HEXIM1 Protein HEXIM1 in Homo sapiens (entries 1 to 217 of 651)

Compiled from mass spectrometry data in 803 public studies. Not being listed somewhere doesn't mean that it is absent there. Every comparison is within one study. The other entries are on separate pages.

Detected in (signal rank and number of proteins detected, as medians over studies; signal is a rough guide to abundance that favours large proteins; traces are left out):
H460 cells | no. 420 of 3000 (1 study)
hESC-derived organoids | no. 710 of 7200 (1 study)
chorionic villus | no. 220 of 680 (1 study)
colon cancer cells | no. 720 of 6100 (1 study)
SK-MEL-239 cells | no. 810 of 4700 (1 study)
EA.hy926 cells | no. 1100 of 7900 (2 studies, 830 to 1300)
giant cell tumor of bone cells | no. 1000 of 7000 (1 study)
SCC13 cells | no. 840 of 4400 (1 study)
melanoma cells | no. 1100 of 7400 (1 study)
pancreatic cancer cell lines | no. 760 of 3500 (1 study)
A549-ACE2 cells (Homo sapiens with Severe acute respiratory syndrome coronavirus 2) | no. 980 of 5700 (3 studies, 760 to 2000)
A549-ACE2 cells (Homo sapiens with Severe acute respiratory syndrome-related coronavirus) | no. 1000 of 5700 (1 study)
QH cells | no. 800 of 3500 (1 study)
BeWo b30 cells | no. 860 of 4000 (1 study)
A549-ACE2 cells | no. 1000 of 5700 (3 studies, 660 to 2000)
SKOV3-IP1 cells | no. 1100 of 6300 (1 study)
HLE-B3 cells | no. 990 of 4600 (1 study)
WM-266-4 cells | no. 750 of 2500 (1 study)
SK-MEL-2 cells | no. 1200 of 6600 (1 study)
HCT-15 cells | no. 1200 of 5900 (2 studies, 390 to 2000)
A375R cells | no. 1200 of 5600 (1 study)
Hep3B2.1-7 cells | no. 1300 of 6600 (1 study)
OMM2.3 cells | no. 1000 of 3300 (1 study)
Flp-In T-REx 293 cells | no. 1600 of 8300 (1 study)
T-ALL cells | no. 1500 of 7500 (1 study)
SW48 cells | no. 1000 of 3400 (1 study)
pancreatic cancer cells | no. 1400 of 6300 (3 studies, 880 to 2400)
HEK293T cells (Homo sapiens with Severe acute respiratory syndrome coronavirus 2) | no. 1300 of 5200 (1 study)
A549 cells | no. 1400 of 6300 (26 studies, middle half 1200 to 1800)
Caki-1 cells | no. 1100 of 3400 (1 study)
SK-N-SH cells (Homo sapiens with Severe acute respiratory syndrome coronavirus 2) | no. 1300 of 4600 (1 study)
AC16 cells (Homo sapiens with Severe acute respiratory syndrome coronavirus 2) | no. 1200 of 4400 (1 study)
CaOV3 cells | no. 1300 of 5000 (1 study)
KYSE-270 cells | no. 1700 of 8300 (1 study)
T47D cells | no. 1400 of 5200 (6 studies, 1200 to 3000)
SK-OV-3 cells | no. 1200 of 3900 (5 studies, 190 to 2600)
A549 cells (Homo sapiens with Human adenovirus C serotype 5) | no. 1500 of 5600 (1 study)
H1944 cells | no. 1000 of 2700 (1 study)
NCI-H1975 cells | no. 1700 of 7900 (1 study)
IGROV1 cells | no. 1400 of 5200 (1 study)
OVSAHO cells | no. 1400 of 5000 (1 study)
luminal progenitor cells | no. 1500 of 5800 (1 study)
NIH:OVCAR-3 cells | no. 1400 of 4900 (1 study)
HCT116 cells | no. 1500 of 5300 (33 studies, middle half 1200 to 1800)
SNU-423 cells | no. 1600 of 6600 (1 study)
SU.86.86 cells | no. 1800 of 7900 (1 study)
BEAS-2B cells | no. 1500 of 5100 (2 studies, 1200 to 1800)
A549 cells (Homo sapiens with Influenza A virus) | no. 1700 of 7100 (4 studies, 840 to 2300)
SK-MEL-147 cells | no. 1900 of 8000 (1 study)
NCI-H2030 cells | no. 1600 of 5600 (2 studies, 1500 to 1700)
SW480 cells | no. 1800 of 6900 (7 studies, 1600 to 3400)
LPS141 cells | no. 1700 of 6600 (1 study)
KM12L4a cells | no. 1600 of 5600 (1 study)
BLM cells | no. 1900 of 7700 (1 study)
LS1034 cells | no. 1900 of 7900 (1 study)
A375 cells | no. 1600 of 5600 (14 studies, middle half 1300 to 2200)
synovial fibroblasts | no. 1000 of 2200 (1 study)
PANC-1 cells | no. 1800 of 6800 (4 studies, 1400 to 2600)
Caco-2 cells | no. 1600 of 5200 (5 studies, 1300 to 2200)
22Rv1 cells | no. 1600 of 5100 (9 studies, middle half 1400 to 1900)
BT-549 cells | no. 1900 of 7000 (3 studies, 1800 to 1900)
EBC-1 cells | no. 1600 of 5000 (2 studies, 910 to 2200)
skin-derived mast cells | no. 1400 of 4100 (1 study)
pericytes (Homo sapiens with Severe acute respiratory syndrome coronavirus 2) | no. 1800 of 6500 (1 study)
lymphoma cell lines | no. 2200 of 9100 (1 study)
OVCAR-8 cells | no. 1800 of 6000 (3 studies, 1400 to 2400)
Kasumi-1 cells | no. 1600 of 4500 (3 studies, 1100 to 2500)
OMM2.5 cells | no. 1300 of 3400 (1 study)
OCI-AML2 cells | no. 1500 of 4400 (2 studies, 570 to 2500)
hTERT RPE-1 cells | no. 2000 of 7100 (3 studies, 1300 to 3500)
ACHN cells | no. 1400 of 3400 (1 study)
T24 cells | no. 1800 of 6100 (2 studies, 670 to 3000)
NCI-H23 cells | no. 1800 of 6100 (2 studies, 1600 to 2100)
kidney organoids | no. 1500 of 3800 (2 studies, 1400 to 1500)
EGI-1 cells | no. 1800 of 5800 (1 study)
HepG2 cells | no. 2000 of 6700 (17 studies, middle half 1500 to 2600)
PL45 cells | no. 1200 of 2500 (1 study)
pluripotent stem cells | no. 1800 of 5600 (1 study)
HEL cells | no. 1800 of 5500 (1 study)
prostate cancer cells | no. 2000 of 7100 (3 studies, 920 to 2900)
TT cells | no. 2200 of 8100 (1 study)
A549 cells (Homo sapiens with Severe acute respiratory syndrome coronavirus 2) | no. 1500 of 4100 (4 studies, 1000 to 1800)
VL-17A cells | no. 1900 of 6100 (1 study)
NCI-H292 cells | no. 1900 of 6000 (1 study)
PANC-1 and stellate cell co-culture | no. 1100 of 2000 (1 study)
A431 cells | no. 2200 of 8000 (2 studies, 1700 to 2700)
Ishikawa cells | no. 1800 of 5400 (2 studies, 1000 to 2600)
SK-BR-3 cells | no. 1800 of 5600 (3 studies, 1200 to 3800)
fibroblasts (Homo sapiens with Human betaherpesvirus 5) | no. 2100 of 6900 (1 study)
pericytes (Homo sapiens with Human immunodeficiency virus 1 with Severe acute respiratory syndrome coronavirus 2) | no. 2000 of 6500 (1 study)
JHOC-5 cells | no. 2100 of 6900 (2 studies, 1300 to 2800)
GSC456 glioblastoma stem cells | no. 2100 of 7000 (1 study)
SNU-C5 cells (Homo sapiens with Escherichia coli) | no. 2400 of 9100 (1 study)
LS180 cells | no. 2600 of 11000 (1 study)
DAOY cells | no. 2100 of 7000 (1 study)
iPSC-derived neuronal cells | no. 2200 of 7600 (1 study)
AMO-1 cells | no. 1800 of 5300 (1 study)
LOUCY cells | no. 1500 of 3600 (1 study)
SU-DIPGXIII cells | no. 1300 of 2600 (1 study)
intestine | no. 1200 of 2200 (1 study)
SW620 cells | no. 2100 of 6700 (4 studies, 1400 to 2700)
astrocytes (Homo sapiens with Human immunodeficiency virus 1 with Severe acute respiratory syndrome coronavirus 2) | no. 1900 of 5600 (1 study)
stem cell-derived islets | no. 1800 of 4700 (1 study)
MD55A3 cells | no. 2300 of 7700 (1 study)
Huh7 cells | no. 2200 of 7400 (8 studies, middle half 1700 to 2800)
RPE1 cells | no. 1800 of 4600 (3 studies, 1600 to 3300)
MDA-MB-231 cells | no. 1700 of 4300 (36 studies, middle half 1300 to 2100)
HEK293 cells | no. 2100 of 6400 (41 studies, middle half 1900 to 2700)
OVCAR-3 cells | no. 2300 of 7300 (3 studies, 440 to 2900)
LX-2 cells | no. 2300 of 7300 (2 studies, 1700 to 2900)
HEK293T cells | no. 2000 of 5700 (33 studies, middle half 1700 to 2800)
SNU-C5 cells | no. 2400 of 8000 (1 study)
SW1990 cells | no. 2200 of 7000 (1 study)
KM12SM cells | no. 2200 of 6700 (1 study)
293T cells (Homo sapiens with Severe acute respiratory syndrome coronavirus 2) | no. 2300 of 7600 (1 study)
lentoid bodies | no. 2500 of 8700 (1 study)
143B cells | no. 1800 of 4500 (1 study)
BT-20 cells | no. 2100 of 6000 (2 studies, 1600 to 2500)
WM239A cells | no. 2300 of 7200 (1 study)
HT-1080 cells | no. 1900 of 5000 (5 studies, 1200 to 3100)
MelJuSo cells | no. 1900 of 5000 (2 studies, 1500 to 2300)
U2OS cells | no. 2100 of 5900 (16 studies, middle half 1700 to 3100)
astrocytes (Homo sapiens with Severe acute respiratory syndrome coronavirus 2) | no. 2000 of 5600 (1 study)
LM3 cells | no. 2000 of 5300 (1 study)
mammary epithelial and breast cancer cell lines | no. 1800 of 4300 (1 study)
RKO cells | no. 2200 of 6500 (6 studies, 1400 to 3500)
NCI-H838 cells | no. 1500 of 3100 (1 study)
HPNE cells | no. 1900 of 4900 (1 study)
Caco-2 cells (Homo sapiens with Severe acute respiratory syndrome coronavirus 2) | no. 1900 of 5100 (4 studies, 1500 to 3200)
HMy2.C1R cells | no. 2400 of 7700 (1 study)
LP-1 cells | no. 2500 of 8100 (1 study)
patient-derived glioblastoma cells | no. 1800 of 4100 (1 study)
urinary bladder | no. 1900 of 4600 (1 study)
intermediate monocytes | no. 1800 of 4100 (1 study)
C3A cells | no. 1600 of 3400 (1 study)
embryonic stem cells | no. 2500 of 8100 (4 studies, 2100 to 4100)
Jurkat cells | no. 2200 of 6200 (15 studies, middle half 1900 to 2900)
OPM-2 cells | no. 2500 of 8100 (1 study)
MCF-7 cells | no. 2200 of 6100 (20 studies, middle half 2000 to 2500)
neurons | no. 2100 of 5800 (1 study)
HEK293 Flp-In cells | no. 2600 of 8400 (1 study)
U251 cells | no. 2100 of 5400 (3 studies, 1800 to 2100)
A549-hACE2 cells (Homo sapiens with Severe acute respiratory syndrome coronavirus 2) | no. 2300 of 6700 (1 study)
P12-ICHIKAWA cells | no. 1600 of 3300 (1 study)
CHME3 cells | no. 1700 of 3800 (1 study)
ERα-CALUX cells | no. 1900 of 4700 (1 study)
BxPC-3 cells | no. 1600 of 3400 (2 studies)
MIA PaCa-2 cells | no. 2000 of 5200 (11 studies, middle half 1700 to 2100)
A549-hACE2 cells | no. 2300 of 6700 (1 study)
cancer cell lines | no. 2400 of 6900 (2 studies, 1700 to 3000)
A1847 cells | no. 1900 of 4400 (1 study)
A549 cells (Homo sapiens with Simian adenovirus Y25 with Severe acute respiratory syndrome coronavirus 2) | no. 2300 of 6400 (1 study)
HPB-ALL cells | no. 1600 of 3200 (1 study)
NCI-H1650 cells | no. 1700 of 3300 (1 study)
HEK293A cells | no. 1900 of 4400 (1 study)
colorectal cancer organoids | no. 2300 of 6200 (3 studies, 1100 to 4100)
RC-K8 cells | no. 2600 of 7800 (1 study)
pancreatic neuroendocrine neoplasm | no. 2400 of 7000 (1 study)
intrahepatic cholangiocarcinoma cell lines | no. 1500 of 2700 (1 study)
T-REx-293 cells | no. 2400 of 7100 (2 studies, 1800 to 3100)
Merkel cell carcinoma xenograft tumor (Homo sapiens with Mus musculus) | no. 3000 of 11000 (1 study)
Flp-In 293 cells | no. 2600 of 7700 (1 study)
cervical squamous cell carcinoma cells | no. 2300 of 6300 (1 study)
HSB-2 cells | no. 1700 of 3300 (1 study)
HepAD38 cells | no. 2000 of 4400 (1 study)
DLD-1 cells | no. 1900 of 4200 (8 studies, middle half 1400 to 2600)
neural progenitor cells | no. 2500 of 7300 (3 studies, 2100 to 2700)
iPSC-derived neurons | no. 2500 of 6900 (5 studies, 1900 to 4100)
K562 cells | no. 2300 of 6200 (19 studies, middle half 2100 to 2800)
double-positive cells | no. 2300 of 5800 (1 study)
KURAMOCHI cells | no. 2100 of 5100 (1 study)
pericytes | no. 2400 of 6500 (1 study)
PC-3 cells | no. 2400 of 6600 (8 studies, middle half 1800 to 2800)
endometrium | no. 1900 of 4000 (1 study)
Huh7 cells (Homo sapiens with SARS coronavirus) | no. 2400 of 6500 (1 study)
COR-L24 cells | no. 2800 of 8500 (1 study)
PSN1 cells | no. 2900 of 8900 (1 study)
293T cells | no. 2200 of 5400 (2 studies, 2000 to 2500)
PeTa cells | no. 1800 of 3700 (1 study)
SK-HEP-1 cells | no. 1800 of 3600 (1 study)
HUVEC-CS cells | no. 2400 of 5900 (1 study)
bone marrow mesenchymal stem cells | no. 2600 of 7100 (1 study)
ARPE-19 cells | no. 2800 of 8300 (1 study)
metastatic pancreatic ductal adenocarcinoma tumor | no. 2600 of 7000 (1 study)
Huh7 cells (Homo sapiens with Severe acute respiratory syndrome coronavirus 2) | no. 2400 of 5900 (2 studies, 1900 to 2800)
HMC3 cells | no. 2800 of 8100 (2 studies, 2700 to 2900)
SiHa cells (Homo sapiens with Human papillomavirus type 16) | no. 2000 of 3900 (1 study)
Capan-2 cells | no. 1900 of 3700 (2 studies, 1500 to 2300)
A2780 cells | no. 2700 of 7300 (3 studies, 2000 to 2700)
OE33 cells | no. 2100 of 4600 (2 studies, 1500 to 2800)
SeAx cells | no. 1800 of 3500 (1 study)
LS174T cells | no. 2200 of 4700 (2 studies, 1700 to 2600)
iPSC-derived cardiomyocytes | no. 2400 of 6000 (5 studies, 1500 to 3400)
H1792 cells | no. 1700 of 2900 (1 study)
LM2 cells | no. 2700 of 7400 (1 study)
BT-474 cells | no. 2500 of 6100 (3 studies, 1900 to 3600)
RERF-LC-KJ cells | no. 1800 of 3300 (1 study)
H441 cells | no. 2800 of 7600 (3 studies, 1900 to 4000)
DU145 cells | no. 2500 of 6200 (2 studies, 1800 to 3200)
astrocytes | no. 2400 of 5600 (1 study)
articular chondrocytes | no. 2700 of 7200 (1 study)
Huh7 cells (Homo sapiens with MERS coronavirus) | no. 2700 of 6900 (1 study)
HCC1937 cells | no. 2100 of 4100 (1 study)
H4 neuroglioma cells | no. 1900 of 3500 (1 study)
HSC-6 cells | no. 1800 of 3200 (1 study)
stem cell-derived cerebral organoids | no. 2400 of 5600 (1 study)
gastric cancer cell lines | no. 2800 of 7500 (1 study)
glioblastoma stem cells | no. 1900 of 3400 (1 study)
H1975 cells | no. 1800 of 3000 (1 study)
Caki-2 cells | no. 1900 of 3300 (1 study)
RPMI-8226 cells | no. 2600 of 6200 (2 studies, 2100 to 3100)
NT2-D1 cells | no. 2300 of 4800 (1 study)
VCaP cells | no. 2600 of 6300 (2 studies, 2400 to 2800)
A431/CCKBR cells | no. 2000 of 3500 (1 study)
leukemic stem/progenitor cells | no. 2900 of 7800 (1 study)
LN-18 cells | no. 1600 of 2300 (1 study)
ALL-SIL cells | no. 1900 of 3300 (1 study)